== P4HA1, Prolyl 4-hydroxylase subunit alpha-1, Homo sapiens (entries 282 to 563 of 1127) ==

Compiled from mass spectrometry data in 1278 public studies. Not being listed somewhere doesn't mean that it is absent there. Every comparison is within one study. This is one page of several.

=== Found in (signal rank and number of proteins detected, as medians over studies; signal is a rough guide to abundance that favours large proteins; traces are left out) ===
- JSQ-3 cells: #740 of 3300 (1 study)
- KG-1 cells: #1000 of 6000 (1 study)
- H1792 cells: #700 of 2900 (1 study)
- lung endothelial cells: #1200 of 8500 (1 study)
- MFM223 and MDA-MB-231 cells: #1100 of 6900 (1 study)
- lung tumor: #900 of 4700 (5 studies, 650 to 3000)
- Calu-3 cells: #1100 of 7400 (2 studies, 740 to 1500)
- Huh7 cells (Homo sapiens with Zika virus): #560 of 1800 (1 study)
- OCI-Ly1 cells: #1200 of 7900 (1 study)
- liver metastasis: #1100 of 7000 (1 study)
- naive pluripotent stem cells: #880 of 4300 (1 study)
- colon cancer cells: #1100 of 6100 (1 study)
- U2OS cells: #970 of 5200 (18 studies, middle half 580 to 1500)
- TT cells: #1200 of 8100 (1 study)
- PANC-1 and stellate cell co-culture: #630 of 2200 (1 study)
- liver sinusoidal endothelial cells: #1100 of 6800 (1 study)
- LNCaP AI cells: #1100 of 6700 (1 study)
- A549 cells (Homo sapiens with Simian adenovirus Y25 with Severe acute respiratory syndrome coronavirus 2): #1100 of 6400 (1 study)
- SKOV3-IP1 cells: #1100 of 6300 (1 study)
- aortic endothelial cells: #1100 of 6100 (2 studies, 820 to 1300)
- embryonic stem cells: #1200 of 7100 (6 studies, 800 to 1800)
- LNCaP cells: #1100 of 6000 (7 studies, 660 to 2100)
- brain organoids (Homo sapiens with Oropouche virus): #1000 of 5200 (1 study)
- RMG-1 cells: #690 of 2500 (1 study)
- SK-BR-3 cells: #1000 of 5600 (3 studies, 360 to 1200)
- A549-hACE2 cells: #1100 of 6700 (1 study)
- OVCAR-8 cells: #1100 of 6000 (3 studies, 360 to 1400)
- NCI-H1650 cells: #800 of 3300 (1 study)
- monocytes (Homo sapiens with Zika virus): #740 of 2800 (1 study)
- LPS141 cells: #1100 of 6600 (1 study)
- T24 cells: #760 of 3000 (3 studies, 660 to 1600)
- Mast97 cells: #1300 of 8700 (1 study)
- KMS-34 cells: #960 of 4700 (1 study)
- SCaBER cells: #1000 of 5400 (1 study)
- SK-OV-3 cells: #890 of 3900 (5 studies, 550 to 1300)
- skin-derived mast cells: #910 of 4100 (1 study)
- A1847 cells: #950 of 4400 (1 study)
- QH cells: #850 of 3500 (1 study)
- A2780 cells: #1100 of 6100 (4 studies, 700 to 1300)
- kidney organoids: #900 of 3800 (2 studies, 780 to 1000)
- stem cell-derived cerebral organoids: #1100 of 5600 (1 study)
- OCI-AML2 cells: #1100 of 6100 (1 study)
- sonicate fluid: #760 of 2700 (1 study)
- KM12L4a cells: #1100 of 5600 (1 study)
- LN-229 cells: #780 of 2900 (1 study)
- pancreatic duct-like organoids: #1000 of 5200 (2 studies, 390 to 1700)
- SET-2 cells: #1100 of 5900 (1 study)
- SH-SY5Y cells: #1200 of 7100 (13 studies, middle half 1100 to 1600)
- A549-hACE2 cells (Homo sapiens with Severe acute respiratory syndrome coronavirus 2): #1200 of 6700 (1 study)
- ACH-3P cells: #750 of 2600 (1 study)
- TEX cells: #1200 of 6800 (1 study)
- H441 cells: #1300 of 7600 (3 studies, 1200 to 1500)
- CHLA-266 cells: #780 of 2700 (1 study)
- 786-O cells: #700 of 2200 (1 study)
- tumor pericytes: #1100 of 5600 (1 study)
- HEL92.1.7 cells: #1100 of 5800 (1 study)
- ML-2 cells: #1100 of 5800 (1 study)
- Caki-2 cells: #870 of 3300 (1 study)
- MO3.13 cells: #660 of 1800 (4 studies, 320 to 1100)
- iPSC-derived myoblasts: #1200 of 5700 (1 study)
- hESC-derived organoids: #1300 of 7200 (1 study)
- MOLM-13 cells: #1200 of 5800 (3 studies, 740 to 1300)
- temporal artery: #1000 of 4200 (1 study)
- N/TERT keratinocytes: #1100 of 4700 (1 study)
- trophectoderm-like cells: #1400 of 8600 (1 study)
- SCC13 cells: #1000 of 4400 (1 study)
- brain endothelial cells: #1400 of 8500 (1 study)
- CFPAC-1 cells: #730 of 2200 (2 studies, 710 to 750)
- ACHN cells: #910 of 3400 (1 study)
- MM6 cells: #1200 of 5900 (1 study)
- MKN45 cells: #770 of 2400 (1 study)
- KCNR cells: #1500 of 8700 (1 study)
- MKN cells: #740 of 2200 (1 study)
- H4 cells: #1100 of 5100 (1 study)
- LS180 cells: #1600 of 11000 (1 study)
- breast: #1200 of 5900 (1 study)
- BEAS-2B cells: #1100 of 5100 (2 studies, 1100 to 1200)
- Caco-2 cells: #1100 of 4900 (6 studies, 290 to 2700)
- fibroblastic foci: #820 of 2700 (1 study)
- Expi293F cells: #930 of 3400 (1 study)
- dermal microvascular endothelial cells: #1300 of 6700 (2 studies, 710 to 1900)
- neural stem cell spheroids: #820 of 2600 (1 study)
- Calu-3 cells (Homo sapiens with Severe acute respiratory syndrome coronavirus 2): #1400 of 7400 (4 studies, 770 to 2000)
- Panc-1 cells: #1200 of 5300 (9 studies, middle half 860 to 1300)
- cultured breast cell line: #1300 of 6900 (1 study)
- SiHa cells (Homo sapiens with Human papillomavirus type 16): #1000 of 3900 (1 study)
- MDA-MB-231 cells: #1000 of 4200 (39 studies, middle half 690 to 1400)
- intervertebral disc: #600 of 1400 (1 study)
- HL-60 cells: #1200 of 5400 (5 studies, 500 to 3600)
- CuFi-5 cells: #980 of 3700 (1 study)
- PLB-985 cells: #1300 of 5900 (1 study)
- OCI-AML5 cells: #1200 of 5900 (1 study)
- MV4-11 cells: #1300 of 6700 (5 studies, 770 to 3600)
- HMEC-1 cells: #960 of 3300 (1 study)
- trophoblast stem cells: #1200 of 5200 (2 studies, 500 to 1900)
- kidney endothelial cells: #1500 of 8500 (1 study)
- 92-1 cells: #910 of 2900 (1 study)
- NB1 cells: #1500 of 8300 (2 studies, 1200 to 1900)
- ECRF24 cells: #980 of 3300 (1 study)
- Mono-Mac-6 cells: #1300 of 6000 (1 study)
- SK-MEL-239 cells: #1200 of 4700 (1 study)
- 143B cells: #1200 of 4500 (1 study)
- UM-UC-3 cells: #1100 of 4100 (2 studies, 470 to 1700)
- AML cells: #1300 of 5800 (4 studies, 660 to 1800)
- A431/CCKBR cells: #1000 of 3500 (1 study)
- SIG-M5 cells: #1300 of 5800 (1 study)
- THP-1 cells: #1200 of 4400 (18 studies, middle half 910 to 1600)
- U937 cells: #1300 of 5800 (5 studies, 1200 to 2400)
- microglia: #1500 of 7200 (1 study)
- MAST109 cells: #1600 of 8700 (1 study)
- OVCAR-3 cells: #1600 of 8700 (2 studies, 1500 to 1800)
- MNT-1 cells: #1300 of 5800 (2 studies, 890 to 1800)
- epidermal keratinocytes: #810 of 2100 (2 studies, 730 to 890)
- DAOY cells: #1400 of 5900 (2 studies, 670 to 2000)
- iris: #930 of 2800 (1 study)
- RPMI-8226 cells: #1400 of 6200 (2 studies, 1000 to 1800)
- HT-1080 cells: #1200 of 4600 (4 studies, 880 to 2000)
- neuroblastoma cells: #850 of 2300 (2 studies, 530 to 1200)
- HEK293T cells (Homo sapiens with Severe acute respiratory syndrome coronavirus 2): #1300 of 5200 (1 study)
- THP-1 macrophages: #1200 of 4900 (7 studies, 930 to 1600)
- RPE1 cells: #1100 of 3800 (4 studies, 380 to 1200)
- teratoma: #1000 of 3400 (1 study)
- pancreatic tumor epithelium: #1000 of 3200 (1 study)
- heart left ventricle: #1500 of 6800 (2 studies, 1200 to 1800)
- pancreatic stellate cells: #920 of 2600 (2 studies, 230 to 1600)
- KG-1a cells: #1400 of 6000 (1 study)
- EGI-1 cells: #1400 of 5800 (1 study)
- NALM-6 cells: #1600 of 8100 (1 study)
- intervertebral disc (Homo sapiens with Mycobacterium tuberculosis): #680 of 1400 (1 study)
- embryoid bodies: #1500 of 7200 (1 study)
- endothelial colony forming cells: #1700 of 8300 (1 study)
- melanoma tumor: #960 of 2700 (1 study)
- DU145 cells: #1500 of 6200 (2 studies, 1400 to 1500)
- limbal epithelial stem cells: #1200 of 4100 (1 study)
- 22Rv1 cells: #1300 of 5100 (8 studies, middle half 920 to 1800)
- SU.86.86 cells: #1700 of 7900 (1 study)
- SK-N-BE(2)-C cells: #1300 of 4700 (1 study)
- pancreatic stroma: #1400 of 5300 (1 study)
- liver spheroids: #1400 of 5900 (1 study)
- MUTZ-3 cells: #1200 of 4200 (1 study)
- PeTa cells: #1100 of 3700 (1 study)
- Caki-1 cells: #890 of 2200 (3 studies, 640 to 1100)
- NCI-H2030 cells: #1400 of 5600 (2 studies, 1100 to 1700)
- Merkel cell carcinoma xenograft tumor (Homo sapiens with Mus musculus): #2000 of 11000 (1 study)
- MelJuSo cells: #1300 of 5000 (2 studies, 1300 to 1400)
- lymphoma cell lines: #1800 of 9100 (1 study)
- umbilical vein endothelial cells: #1400 of 5400 (5 studies, 620 to 2200)
- MM.1S cells: #1500 of 5900 (7 studies, 520 to 3100)
- NUGC-4 cells: #920 of 2300 (1 study)
- SKM-1 cells: #1500 of 6000 (1 study)
- double-positive cells: #1500 of 5800 (1 study)
- iPSC-derived macrophages: #1300 of 4500 (4 studies, 370 to 2100)
- anterior lens capsule: #1400 of 5500 (1 study)
- H9 embryonic stem cells: #1300 of 4600 (1 study)
- keratinocytes: #1200 of 4100 (6 studies, 990 to 2100)
- SK-MEL-2 cells: #1600 of 6600 (1 study)
- SCC-25 cells: #1100 of 3300 (1 study)
- A375R cells: #1500 of 5600 (1 study)
- BT-20 cells: #1500 of 6000 (2 studies, 1200 to 1800)
- breast tumor: #1200 of 4100 (7 studies, 840 to 1800)
- gingival epithelial cells: #660 of 1100 (1 study)
- C3A cells: #1200 of 3400 (1 study)
- NCI-H1975 cells: #1500 of 5500 (2 studies, 1300 to 1600)
- neuroepithelial stem cells: #1100 of 3200 (1 study)
- T47D cells: #1300 of 4300 (8 studies, middle half 980 to 1700)
- SUM159PT cells: #1500 of 5600 (5 studies, 360 to 2400)
- menstrual blood-derived mesenchymal stem cells: #710 of 1300 (1 study)
- HAP1 cells: #1700 of 7000 (12 studies, middle half 1200 to 2100)
- brain microvascular endothelial cells: #1400 of 4900 (5 studies, 1100 to 1400)
- A375 cells: #1500 of 5600 (14 studies, middle half 1300 to 1700)
- patient-derived glioblastoma cells: #1300 of 4100 (1 study)
- HaCaT cells: #1500 of 5800 (5 studies, 540 to 1700)
- low-grade serous ovarian carcinoma cell lines: #1500 of 5500 (1 study)
- DLD-1 cells: #1200 of 3800 (9 studies, middle half 1000 to 1900)
- K562 cells: #1600 of 6000 (22 studies, middle half 1200 to 2500)
- dermal lymphatic endothelial cells: #1400 of 4600 (1 study)
- A431 cells: #1600 of 6200 (4 studies, 1000 to 1800)
- AsPC-1 cells: #1300 of 4000 (3 studies, 1100 to 1500)
- carotid artery: #950 of 2200 (1 study)
- OV81.2 cells: #1700 of 7200 (1 study)
- MCF-7 cells: #1400 of 4700 (27 studies, middle half 1000 to 1600)
- UPMD2 cells: #1200 of 3200 (1 study)
- U-87 MG cells: #1500 of 5200 (4 studies, 160 to 1600)
- LUHMES cells: #1400 of 4700 (2 studies, 1200 to 1700)
- BLM cells: #1800 of 7700 (1 study)
- ME-1 cells: #1600 of 5800 (1 study)
- AML blasts: #1600 of 5800 (2 studies, 1100 to 2100)
- MCF10A cells: #1400 of 4500 (10 studies, middle half 1300 to 1600)
- Ewing sarcoma cells: #1800 of 7300 (1 study)
- NT2-D1 cells: #1500 of 4800 (1 study)
- glioma stem cells: #1800 of 7000 (3 studies, 1200 to 3100)
- HPAC cells: #1600 of 6100 (1 study)
- muscle-tendon tissue: #1200 of 3000 (1 study)
- pancreatic neuroendocrine neoplasm: #1800 of 7000 (1 study)
- OVSAHO cells: #1500 of 5000 (1 study)
- SEM cells: #1900 of 8100 (1 study)
- A549 cells: #1700 of 6300 (26 studies, middle half 1300 to 2100)
- colorectal cancer organoids: #1700 of 6200 (3 studies, 1300 to 1900)
- glioblastoma tumor: #1200 of 3100 (1 study)
- A549-ACE2 cells: #1600 of 5700 (3 studies, 1200 to 2000)
- pluripotent stem cell-derived neurons: #1400 of 4100 (1 study)
- MIA PaCa-2 cells: #1600 of 5600 (10 studies, middle half 1100 to 1900)
- A549-ACE2 cells (Homo sapiens with Severe acute respiratory syndrome coronavirus 2): #1700 of 5700 (3 studies, 1300 to 2100)
- T-REx-293 cells: #1800 of 7100 (2 studies, 1700 to 2000)
- monocyte-derived macrophages: #1400 of 4300 (9 studies, middle half 1000 to 1700)
- differentiated neurons: #1200 of 3200 (1 study)
- iPS cells: #1400 of 3800 (4 studies, 950 to 1800)
- HCT116 cells: #1600 of 5300 (33 studies, middle half 1300 to 2000)
- THP-1 cells (Homo sapiens with Mycobacterium marinum): #1200 of 3100 (1 study)
- HD-MB03 cells: #1500 of 4300 (2 studies)
- A673 cells: #1700 of 5900 (2 studies, 1500 to 2000)
- PNT1A cells: #1600 of 5300 (1 study)
- induced pluripotent stem cells: #1900 of 7200 (17 studies, middle half 1400 to 2400)
- occipital artery: #1500 of 4200 (1 study)
- A549 cells (Homo sapiens with Influenza A virus): #1900 of 7100 (4 studies, 1200 to 2300)
- HEK293 cells: #1700 of 5900 (46 studies, middle half 1400 to 2100)
- D283 Med cells: #2200 of 9600 (1 study)
- SD-1 cells: #1700 of 5700 (1 study)
- H1975 cells: #1300 of 3000 (1 study)
- A549 cells (Homo sapiens with Human adenovirus C serotype 5): #1700 of 5600 (1 study)
- pancreatic ductal adenocarcinoma cells: #870 of 1400 (1 study)
- peripheral blood leukemia cells: #1700 of 5600 (3 studies, 1600 to 1800)
- hCMEC/D3 cells: #1700 of 5500 (2 studies, 1600 to 1800)
- LGG275 astrocytoma cells: #1700 of 5300 (1 study)
- mitral valve: #1300 of 3000 (1 study)
- acute myeloid leukemia cells: #1500 of 4300 (1 study)
- head and neck squamous cell carcinoma tumor: #2200 of 9200 (1 study)
- HEK293T cells: #1700 of 5400 (43 studies, middle half 1200 to 2100)
- MDA-MB-415 cells: #1500 of 4000 (1 study)
- iPSC-derived microglia: #1600 of 4800 (4 studies, 1300 to 2600)
- colorectal tumor: #1500 of 4000 (5 studies, 1200 to 2400)
- SU-DIPGXIII cells: #1200 of 2600 (1 study)
- SK-N-BE(2) cells (Homo sapiens with Human alphaherpesvirus 3): #1800 of 5600 (1 study)
- NLF cells: #1400 of 3600 (1 study)
- HCT-15 cells: #1800 of 5900 (2 studies, 1600 to 2000)
- ES-2 cells: #1600 of 4800 (1 study)
- RKO cells: #1900 of 6100 (6 studies, 1400 to 2200)
- T cells: #1600 of 4800 (4 studies, 820 to 2400)
- pancreatic islets: #1600 of 4700 (1 study)
- stem cell-derived islets: #1600 of 4700 (1 study)
- HGEK-16 gingival keratinocytes (Homo sapiens with Aggregatibacter aphrophilus with Aggregatibacter actinomycetemcomitans): #1400 of 3300 (1 study)
- oral squamous cell carcinoma: #1600 of 4600 (1 study)
- A549-ACE2 cells (Homo sapiens with Severe acute respiratory syndrome-related coronavirus): #1800 of 5700 (1 study)
- Huh7 xenograft tumor (Homo sapiens with Mus musculus): #1600 of 4400 (1 study)
- THP-1 cells (Homo sapiens with Semliki Forest virus): #1700 of 4900 (1 study)
- HPAF-II cells: #1500 of 3800 (2 studies, 1400 to 1600)
- SNU-C5 cells (Homo sapiens with Escherichia coli): #2300 of 9100 (1 study)
- Jurkat cells: #2000 of 6500 (13 studies, middle half 1500 to 2500)
- MDA-MB-436 cells: #980 of 1600 (1 study)
- liver: #1700 of 4900 (15 studies, middle half 1400 to 2300)
- HGEK-16 gingival keratinocytes (Homo sapiens with Aggregatibacter aphrophilus): #1400 of 3300 (1 study)
- HCC1937 cells: #1600 of 4100 (1 study)
- RS4;11 cells: #1900 of 5800 (1 study)
- meningioma: #1100 of 2100 (1 study)
- HGEK-16 gingival keratinocytes (Homo sapiens with Aggregatibacter actinomycetemcomitans): #1400 of 3300 (1 study)
- BT12 cells: #1200 of 2400 (1 study)
- SNU-C5 cells: #2200 of 8000 (1 study)
- WM-266-4 cells: #1200 of 2500 (1 study)
- skin tumor: #2000 of 6500 (1 study)
- mature monocyte-derived dendritic cells: #1500 of 3800 (1 study)
- LS1034 cells: #2200 of 7900 (1 study)
- neurons: #1900 of 5800 (1 study)
- intracellular in epithelial cells (Pseudomonas aeruginosa with Homo sapiens): #1600 of 4200 (1 study)
- Flp-In 293 cells: #2200 of 7700 (1 study)
- CCRF-CEM cells: #1500 of 3600 (1 study)
- QBI-293 cells: #2100 of 7000 (1 study)
- SW620 cells: #2000 of 6500 (5 studies, 1500 to 2100)
- UT-7 cells: #1900 of 5900 (1 study)
- C1R cells: #1200 of 2200 (1 study)
- KM12C cells: #2100 of 6800 (1 study)
- kidney tubules: #1800 of 5000 (1 study)
- OCI-AML3 cells: #1800 of 5100 (2 studies, 1700 to 1900)
- KARPAS-45 cells: #1500 of 3400 (1 study)
- pluripotent stem cells: #1900 of 5600 (1 study)
- CD4+ T cells: #2200 of 7700 (2 studies, 1300 to 3100)
- leukemic stem/progenitor cells: #2200 of 7800 (1 study)
- endometrium: #1600 of 4000 (1 study)
- PL-21 cells: #1900 of 5700 (1 study)
- BT-474 cells: #1900 of 5800 (4 studies, 1200 to 3400)
- mature monocyte-derived dendritic cells (Homo sapiens with human herpesvirus 1): #1600 of 3800 (1 study)
- diffuse intrinsic pontine glioma cells: #1500 of 3300 (1 study)
- LX-2 cells: #2200 of 7300 (2 studies, 1600 to 2800)